**Bacteroides thetaiotaomicron BT_0656 (RHS repeat protein)**

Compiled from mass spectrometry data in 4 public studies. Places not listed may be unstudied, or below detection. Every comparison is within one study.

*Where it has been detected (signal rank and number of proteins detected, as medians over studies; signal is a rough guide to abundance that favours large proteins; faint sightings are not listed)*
* cultured cells — no. 840 of 1900 (2 studies, 600 to 1100)

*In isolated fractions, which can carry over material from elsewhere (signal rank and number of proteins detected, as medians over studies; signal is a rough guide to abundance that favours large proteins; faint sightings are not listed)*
* cultured cells, outer membrane vesicles — no. 20 of 760 (1 study)

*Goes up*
* outer membrane vesicles from cultures of Bacteroides thetaiotaomicron VPI-5482; glucose-6-phosphate dehydrogenase (BT1221) deletion vs wild type: 2.5-fold (n=5)
* whole cells of Bacteroides thetaiotaomicron VPI-5482; rokA deletion in ppGpp0 background vs ppGpp0 alone: 25-fold (n=6)

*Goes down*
* Bacteroides thetaiotaomicron VPI-5482 cultures in minimal medium; egg-white protein vs glucose as sole carbon source: 4.8-fold (n=3)
* Bacteroides thetaiotaomicron VPI-5482 cultures in minimal medium; soy protein vs glucose as sole carbon source: quantified only in Glucose (n=3)
* Bacteroides thetaiotaomicron grown anaerobically in mGAM medium; co-culture with Agathobacter rectalis vs mono-culture: 2.5-fold (n=4)
* whole cells of Bacteroides thetaiotaomicron VPI-5482; ppGpp0 in rokA deletion vs rokA deletion alone: 2.5-fold (n=5)